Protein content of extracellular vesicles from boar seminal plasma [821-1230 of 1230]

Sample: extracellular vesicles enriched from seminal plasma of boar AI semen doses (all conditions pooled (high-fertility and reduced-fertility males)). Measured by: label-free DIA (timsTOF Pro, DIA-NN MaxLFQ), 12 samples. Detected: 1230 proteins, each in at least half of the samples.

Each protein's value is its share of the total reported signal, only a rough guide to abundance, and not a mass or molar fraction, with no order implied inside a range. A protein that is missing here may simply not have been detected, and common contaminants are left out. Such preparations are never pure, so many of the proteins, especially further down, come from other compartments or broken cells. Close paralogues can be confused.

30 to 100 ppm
  Polymeric immunoglobulin receptor (A0A0E3M2Q4)
  RHEB protein (A0A287A0E5)
  T-complex protein 1 subunit theta (A0A480KEC9)
  Alpha-L-iduronidase (A0A480LDP2)
  EF-hand domain-containing protein D2 (A0A480PLR1)
  Dehydrogenase/reductase SDR family member 11 (A0A480TTP2)
  CXXC motif containing zinc binding protein (A0A480U678)
  Glutathione reductase (A0A481AHR6)
  Spermine synthase (A0A481DV11)
  HIT domain-containing protein (A0A4X1ULA3)
  Serotransferrin (A0A8D0SNT4)
  ADP-ribosylation factor-like protein 3 (ARL3)
  ARPC1B
  V-type proton ATPase catalytic subunit A (ATP6V1A)
  C9H1orf21
  Cullin-associated and neddylation-dissociated 1 (CAND1)
  CDK2
  Dopey family member 2 (DOPEY2)
  Dipeptidyl peptidase 2 (DPP7)
  Endothelial differentiation-related factor 1 (EDF1)
  FDPS
  Glycolipid transfer protein (GLTP)
  Mannose-1-phosphate guanylyltransferase catalytic subunit beta (GMPPB)
  Guanine nucleotide-binding protein subunit gamma (GNG7)
  3-hydroxyanthranilate 3,4-dioxygenase (HAAO)
  Uncharacterized protein (LOC110258345)
  alpha-1,2-Mannosidase (MAN1B1)
  Protein S100-A13 (S100A13)
  SHISA4
  SHTN1
  Vacuolar-sorting protein SNF8 (SNF8)
  CMP-N-acetylneuraminate-beta-galactosamide-alpha-2,3-sialyltransferase 1 (ST3GAL1)
  Syntaxin-binding protein 6 (STXBP6)
  TINAGL1
  Twinfilin-1 (TWF1)
  Ubiquitin domain containing 1 (UBTD1)
  UGDH

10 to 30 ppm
  Uncharacterized protein (A0A287AJR1)
  Sphingosine kinase 1 (A0A287AP24)
  Phosphoinositide phospholipase C (A0A480F1A1)
  Phospholipid-transporting ATPase (A0A480HA85)
  Cathepsin F (A0A480HAP6)
  F-actin cross-linking protein (A0A480HQB1)
  Metalloendopeptidase (A0A480HRI7)
  Periplakin (A0A480I112)
  T-complex protein 1 subunit eta (A0A480IMF8)
  Myosin-9 (A0A480IS92)
  Serine protease HTRA1 (A0A480J0T1)
  DnaJ homolog subfamily C member 3 (A0A480J1R0)
  IgGFc-binding protein (A0A480JBJ7)
  Calpain-2 catalytic subunit (A0A480JWG2)
  Arylsulfatase K (A0A480KA48)
  Eukaryotic translation initiation factor 2 subunit 2 (A0A480KE17)
  P2X purinoceptor (A0A480L7W0)
  Programmed cell death protein 5 (A0A480LC07)
  T-complex protein 1 subunit epsilon (A0A480MN77)
  T-complex protein 1 subunit zeta (A0A480MNA5)
  NHL repeat-containing protein 2 (A0A480NKX9)
  DNA damage-binding protein 1 (A0A480PK60)
  Phosphatidylcholine transfer protein (A0A480PZK3)
  Xaa-Pro aminopeptidase 1 (A0A480Q815)
  Alpha-1-acid glycoprotein (A0A480TCL8)
  non-specific serine/threonine protein kinase (A0A480U0P2)
  Carbohydrate sulfotransferase (A0A480V2S8)
  Leucine-rich repeat-containing protein 37A (A0A480VF63)
  Tyrosine--tRNA ligase (A0A480W6Y7)
  Brain-specific angiogenesis inhibitor 1-associated protein 2-like protein 1 (A0A480WV84)
  vesicle-fusing ATPase (A0A480XMB9)
  Ubiquitin thioesterase OTUB1 (A0A480YQK9)
  Histidine--tRNA ligase, cytoplasmic (A0A4X1SGV8)
  Rho GTPase-activating protein 27 (A0A4X1SMT8)
  Clathrin heavy chain (A0A4X1SRE7)
  A0A4X1SVG4
  Protein HTATIP2 (A0A4X1T3H8)
  Papilin, proteoglycan like sulfated glycoprotein (A0A4X1TS53)
  C1q domain-containing protein (A0A4X1TUT6)
  BAR/IMD domain-containing adapter protein 2-like 1 (A0A4X1TWK8)
  EGF-like domain-containing protein (A0A4X1UNK5)
  Protein BRICK1 (A0A4X1UQQ5)
  Attractin (A0A4X1V570)
  Nucleotide exchange factor SIL1 (A0A4X1V5S2)
  Uncharacterized protein (A0A4X1V937)
  ADP-ribosyl cyclase/cyclic ADP-ribose hydrolase (A0A4X1VDP8)
  5'-nucleotidase (A0A4X1VK11)
  Jupiter microtubule associated homolog 2 (A0A4X1VTC8)
  Cation-independent mannose-6-phosphate receptor (A0A4X1VUZ3)
  A0A8D0HSU7
  A0A8D0I1N9
  A0A8D0I993
  A0A8D0IWZ2
  A0A8D0JQS2
  A0A8D0LVH0
  ABC transporter domain-containing protein (A0A8D0NH23)
  Alanine--tRNA ligase (AARS)
  Cholesterol transporter ABCA5 (ABCA5)
  Protein ABHD14A (ABHD14A)
  Putative protein-lysine deacylase ABHD14B (ABHD14B)
  ABI1
  Active breakpoint cluster region-related protein (ABR)
  ATP-citrate synthase (ACLY)
  ADAM metallopeptidase domain 28 (ADAM28)
  Adenylate cyclase type 3 (ADCY3)
  Adhesion G-protein coupled receptor G6 (ADGRG6)
  Adenylosuccinate synthetase isozyme 2 (ADSS2)
  Afadin (AFDN)
  Agrin (AGRN)
  Adenosylhomocysteinase (AHCY)
  AP complex subunit beta (AP1B1)
  AP-2 complex subunit mu (AP2M1)
  Protein APCDD1 (APCDD1)
  Acylamino-acid-releasing enzyme (APEH)
  Adipocyte plasma membrane-associated protein (APMAP)
  Adenine phosphoribosyltransferase (APRT)
  ARF4
  Arginine and glutamate rich 1 (ARGLU1)
  ADP ribosylation factor like GTPase 13B (ARL13B)
  Actin-related protein 2/3 complex subunit (ARPC1A)
  ARPC3
  Isoaspartyl peptidase/L-asparaginase (ASRGL1)
  Phospholipid-transporting ATPase (ATP11A)
  Polyamine-transporting ATPase 13A3 (ATP13A3)
  V-type proton ATPase subunit a (ATP6V0A1)
  ATP6V0D1
  ubiquitinyl hydrolase 1 (ATXN3)
  B4GALT4
  BAIAP2L1
  Flavin reductase (NADPH) (BLVRB)
  3'(2'),5'-bisphosphate nucleotidase 1 (BPNT1)
  Calcium-binding and spermatid-specific protein 1 (CABS1)
  Calcium regulated heat stable protein 1 (CARHSP1)
  ATP-dependent (S)-NAD(P)H-hydrate dehydratase (CARKD)
  Coiled-coil and C2 domain-containing protein 1A (CC2D1A)
  CCM2 scaffold protein (CCM2)
  CCN family member 5 (CCN5)
  CCT2
  T-complex protein 1 subunit gamma (CCT3)
  T-complex protein 1 subunit delta (CCT4)
  Platelet glycoprotein 4 (CD36)
  Secretogranin-1 (CHGB)
  CHMP2B
  Bis(monoacylglycero)phosphate synthase CLN5 (CLN5)
  CKLF like MARVEL transmembrane domain containing 2 (CMTM2)
  CNP
  Catechol O-methyltransferase (COMT)
  CRISP2
  Cystatin-11 (CST11)
  Cystatin-B (CSTB)
  Carboxypeptidase (CTSA)
  Cathepsin Z (CTSZ)
  Cullin-3 (CUL3)
  Cytochrome b5 (CYB5A)
  Dystroglycan 1 (DAG1)
  DAZAP1
  Drebrin like (DBNL)
  DnaJ heat shock protein family (Hsp40) member B2 (DNAJB2)
  Deoxyribonuclease-2-alpha (DNASE2)
  Dynamin-2 (DNM2)
  EEF1D
  Elongation factor 1-gamma (EEF1G)
  EGF containing fibulin extracellular matrix protein 1 (EFEMP1)
  Protein EFR3 homolog A (EFR3A)
  ELOC
  Enolase-phosphatase E1 (ENOPH1)
  Bifunctional epoxide hydrolase 2 (EPHX2)
  Epsin 1 (EPN1)
  Epidermal growth factor receptor kinase substrate 8-like protein 2 (EPS8L2)
  Espin (ESPN)
  Electron transfer flavoprotein subunit beta (ETFB)
  Envoplakin (EVPL)
  Parvalbumin (F1SKJ8)
  FAM107B
  FBLN2
  peptidylprolyl isomerase (FKBP3)
  FLNB
  FMOD
  Furin (FURIN)
  GALK2
  Polypeptide N-acetylgalactosaminyltransferase (GALNT10)
  N-acetyllactosaminide alpha-1,3-galactosyltransferase (GGTA1)
  GIPC1
  glycerol kinase (GK)
  Glia maturation factor beta (GMFB)
  Guanine nucleotide-binding protein G(o) subunit alpha (GNAO1)
  Golgin subfamily A member 7 (GOLGA7)
  GPT
  Growth hormone regulated TBC protein 1 (GRTP1)
  G1 to S phase transition 1 (GSPT1)
  Guanylyl cyclase C (GUCY2C)
  GDH/6PGL endoplasmic bifunctional protein (H6PD)
  HAGH
  Huntingtin-interacting protein 1 (HIP1)
  Heterogeneous nuclear ribonucleoprotein K (HNRNPK)
  Hemopexin (HPX)
  Heat shock protein beta-1 (HSPB1)
  ISG12(A)
  Integrin alpha FG-GAP repeat containing 1 (ITFG1)
  Integrin beta-like protein 1 (ITGBL1)
  Junction plakoglobin (Jup)
  KIF5B
  Thiol proteinase inhibitor (KNG1)
  KYAT3
  LAMC1
  Galectin-3-binding protein (LGALS3BP)
  Lamin B1 (LMNB1)
  Tubulin alpha chain (LOC100510930)
  Disintegrin and metalloproteinase domain-containing protein 20-like (LOC100525589)
  Golgi phosphoprotein 3 (LOC110257335)
  LOC110259374
  Leucine rich repeat containing 16A (LRRC16A)
  Leukotriene A(4) hydrolase (LTA4H)
  LTBP3
  MACROD1
  Microtubule-associated protein RP/EB family member 1 (MAPRE1)
  S-adenosylmethionine synthase (MAT2A)
  MGAT5
  E3 ubiquitin-protein ligase (MGRN1)
  MMP15
  MMP7
  Membrane spanning 4-domains A14 (MS4A14)
  Metallothionein-2A (MT2A)
  Maturin (MTURN)
  Myosin IE (MYO1E)
  Myoferlin (MYOF)
  NAGK
  Asparagine--tRNA ligase, cytoplasmic (NARS1)
  NCALD
  NCK1
  Neuronal calcium sensor 1 (NCS1)
  Nicastrin (NCSTN)
  NF2
  NHS like 3 (NHSL3)
  NSFL1 cofactor p47 (NSFL1C)
  Obg-like ATPase 1 (OLA1)
  OSBP
  Serine/threonine-protein kinase OSR1 (OXSR1)
  Platelet-activating factor acetylhydrolase IB subunit alpha (PAFAH1B1)
  Phenazine biosynthesis like protein domain containing (PBLD)
  Prenylcysteine oxidase 1 (PCYOX1)
  Retinal rod rhodopsin-sensitive cGMP 3',5'-cyclic phosphodiesterase subunit delta (PDE6D)
  Platelet-derived growth factor D (PDGFD)
  PFDN2
  Phosphoglycerate mutase (PGAM2)
  Phosphoglycerate kinase 2 (PGK2)
  Phosphoacetylglucosamine mutase (PGM3)
  Glycerol-3-phosphate phosphatase (PGP)
  Membrane-associated progesterone receptor component 1 (PGRMC2)
  Phosphatase and actin regulator 4 (PHACTR4)
  PI4KA
  Phosphatidylinositol transfer protein alpha isoform (PITPNA)
  Plectin (PLEC)
  Perilipin (PLIN3)
  PLK4
  Phospholipid scramblase (PLSCR4)
  Pyridoxine-5'-phosphate oxidase (PNPO)
  Phosphopantothenate--cysteine ligase (PPCS)
  Peptidyl-prolyl cis-trans isomerase D (PPID)
  Protein phosphatase 1A (PPM1A)
  Serine/threonine-protein phosphatase 2A catalytic subunit alpha isoform (PPP2CA)
  Serine/threonine-protein phosphatase 2A 65 kDa regulatory subunit A alpha isoform (PPP2R1A)
  Prostaglandin reductase 1 (PTGR1)
  PTGR2
  Parathyroid hormone-related protein (PTHLH)
  PTP4A2
  Receptor-type tyrosine-protein phosphatase S (PTPRF)
  Dihydropteridine reductase (QDPR)
  Rab11 family-interacting protein 2 (RAB11FIP2)
  RAB24
  Ras-related protein Rab-6B (RAB6A)
  UV excision repair protein RAD23 (RAD23A)
  RALBP1 associated Eps domain containing 2 (REPS2)
  Rhophilin Rho GTPase binding protein 2 (RHPN2)
  2-iminobutanoate/2-iminopropanoate deaminase (RIDA)
  Aminopeptidase B (RNPEP)
  Scaffold attachment factor B (SAFB)
  Serine--tRNA ligase, cytoplasmic (SARS1)
  SCAMP2
  Carboxypeptidase (SCPEP1)
  SEC14 like lipid binding 2 (SEC14L2)
  Methanethiol oxidase (SELENBP1)
  SEMA3A
  Splicing factor proline and glutamine rich (SFPQ)
  Endophilin-B2 (SH3GLB2)
  SH3 and multiple ankyrin repeat domains 2 (SHANK2)
  NAD-dependent protein deacetylase sirtuin-2 (SIRT2)
  S-phase kinase-associated protein 1 (SKP1)
  MHC class I antigen (SLA-2)
  MHC class I antigen (SLA-3)
  Solute carrier family 11 member 2 (SLC11A2)
  Anion exchange protein (SLC4A8)
  Sorting nexin-1 (SNX1)
  Sperm acrosome membrane-associated protein 3 (SPACA3)
  Spastin (SPAST)
  SRP receptor subunit alpha (SRPRA)
  STAM-binding protein (STAMBP)
  START domain-containing protein 10 (STARD10)
  E3 ubiquitin-protein ligase CHIP (STUB1)
  Sad1 and UNC84 domain containing 2 (SUN2)
  Tumor-associated calcium signal transducer 2 (TACSTD2)
  TAOK1
  Triokinase/FMN cyclase (TKFC)
  TNFRSF21
  Target of myb1 like 2 membrane trafficking protein (TOM1L2)
  TPM1
  Translationally-controlled tumor protein (TPT1)
  NEDD8-conjugating enzyme UBC12 (UBE2M)
  UBL3
  Ubiquitin-fold modifier-conjugating enzyme 1 (UFC1)
  Vacuolar protein-sorting-associated protein 36 (VPS36)
  VPS37C subunit of ESCRT-I (VPS37C)
  VPS37D subunit of ESCRT-I (VPS37D)
  WAS/WASL interacting protein family member 2 (WIPF2)

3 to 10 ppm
  A0A287A8R2
  Catalase (A0A480M2W5)
  Sushi, nidogen and EGF-like domain-containing protein 1 (A0A480MFA1)
  tryptophan--tRNA ligase (A0A480N0A2)
  AP-1 complex subunit mu-2 (A0A480TN93)
  Galactokinase (A0A480TP78)
  Synaptosomal-associated protein 29 (A0A480YYS5)
  Calpain-7 (A0A480Z1N1)
  Protein FAM3D (A0A481CXF8)
  Ig-like domain-containing protein (A0A4X1SJU0)
  Importin subunit beta-1 (A0A4X1UNJ1)
  MAGE domain-containing protein (A0A4X1VBY1)
  A0A4X1W7P1
  A0A8D0M5T4
  ADAM metallopeptidase domain 32 (ADAM32)
  adenylate cyclase (ADCY7)
  ADPRS
  Aldehyde dehydrogenase (ALDH3B1)
  AP-2 complex subunit alpha (AP2A1)
  Serine/threonine-protein kinase A-Raf (ARAF)
  Rho GTPase-activating protein 17 (ARHGAP17)
  V-type proton ATPase subunit G 2 (ATP6V1G2)
  Phospholipid-transporting ATPase (ATP8B3)
  Galactosylgalactosylxylosylprotein 3-beta-glucuronosyltransferase (B3GAT3)
  Basic leucine zipper and W2 domains 1 (BZW1)
  Calcium binding protein 39 like (CAB39L)
  Adenylyl cyclase-associated protein (CAP1)
  CASP7
  CDC37
  Centrin 2 (CETN2)
  Cordon-bleu WH2 repeat protein like 1 (COBLL1)
  Cathepsin S (CTSS)
  Dynactin subunit 1 (DCTN1)
  N(G),N(G)-dimethylarginine dimethylaminohydrolase 2 (DDAH2)
  RNA helicase (DDX3Y)
  DnaJ homolog subfamily A member 1 (DNAJA1)
  Aspartyl aminopeptidase (DNPEP)
  ECHDC1
  RNA helicase (EIF4A1)
  EIF5B
  FBXO44
  Flotillin (FLOT2)
  GALC
  UDP-glucose 4-epimerase (GALE)
  1,4-alpha-glucan-branching enzyme (GBE1)
  Mannose-1-phosphate guanylyltransferase regulatory subunit alpha (GMPPA)
  Golgin B1 (GOLGB1)
  Heme-binding protein 2 (HEBP2)
  HNRNPC
  Heat shock 70 kDa protein 1-like (HSPA1L)
  Gamma-interferon-inducible-lysosomal thiol reductase (IFI30)
  Immunoglobulin binding protein 1 (IGBP1)
  Inositol-3-phosphate synthase 1 (ISYNA1)
  Integrin alpha-V (ITGAV)
  IZUMO family member 4 (IZUMO4)
  Mannose-6-phosphate isomerase (MPI)
  MYO5B
  N-acetylneuraminate-9-phosphate synthase (NANS)
  Vesicle-fusing ATPase (NSF)
  ADP-sugar pyrophosphatase (NUDT5)
  PDZ and LIM domain 5 (PDLIM5)
  Peflin (PEF1)
  14 kDa phosphohistidine phosphatase (PHPT1)
  Serine/threonine-protein kinase N1 (PKN1)
  Phospholipase A1 member A (PLA1A)
  Serine/threonine-protein phosphatase 2A 55 kDa regulatory subunit B alpha isoform (PPP2R2A)
  PPP2R5A
  PPP3R1
  5'-AMP-activated protein kinase subunit gamma-1 (PRKAG1)
  Protein kinase C (PRKCI)
  Prominin 1 (PROM1)
  Phosphoribosyl pyrophosphate synthetase associated protein 1 (PRPSAP1)
  Proteasome subunit beta (PSMB6)
  Receptor-type tyrosine-protein phosphatase gamma (PTPRG)
  Rab11 family-interacting protein 1 (RAB11FIP1)
  RAB5C
  RAB9A
  Reticulon 4 receptor (RTN4R)
  Ribosome maturation protein SBDS (SBDS)
  SEPTIN2
  Leukocyte elastase inhibitor (SERPINB1)
  SH3 domain-binding protein 4 (SH3BP4)
  SLC16A6
  TBC1D24
  TBCB
  T-complex protein 1 subunit alpha (TCP1)
  Transforming growth factor beta-1 proprotein (TGFB1)
  Tight junction protein 2 (TJP2)
  Tumor protein D52 (TPD52)
  Transthyretin (TTR)
  TWF2
  UGP2
  VPS29
  WWP2
  Exportin-1 (XPO1)
  YBX3
  Zonadhesin (ZAN)

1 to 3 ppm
  Adenylosuccinate lyase (A0A480Q345)
  Tetraspanin (CD81)